== Trypanosoma brucei Tb927.9.15060 (rRNA processing protein, putative) [Tb927.9.15060:mRNA-p1] ==

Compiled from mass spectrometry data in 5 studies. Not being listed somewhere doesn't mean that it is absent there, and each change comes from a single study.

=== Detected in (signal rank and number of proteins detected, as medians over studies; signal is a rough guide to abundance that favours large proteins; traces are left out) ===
bloodstream form  rank 1400 of 3900 (1 study)
cultured cells  rank 1800 of 3700 (3 studies, 1000 to 2200)

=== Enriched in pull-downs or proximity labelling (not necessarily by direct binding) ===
streptavidin pull-downs from soluble fraction of Trypanosoma brucei procyclic cells | Y14-TurboID pull-down vs parental control | quantified only in Y14 (n=2)